## MRPL55, Mitochondrial ribosomal protein L55, Sus scrofa [A0A4X1ULI6]

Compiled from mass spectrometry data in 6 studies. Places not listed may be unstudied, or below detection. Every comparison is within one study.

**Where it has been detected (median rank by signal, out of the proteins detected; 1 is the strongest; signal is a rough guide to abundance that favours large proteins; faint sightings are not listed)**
- longissimus dorsi muscle [#1500 of 5100 (1 study)]
- ileum [#1400 of 3300 (1 study)]
- anterior pituitary cells [#2100 of 6400 (1 study)]
- pancreatic ductal organoids [#3500 of 8300 (1 study)]
- left ventricle [#2700 of 5000 (1 study)]
- right ventricle [#3100 of 5000 (1 study)]
- pancreas [#4600 of 6900 (1 study)]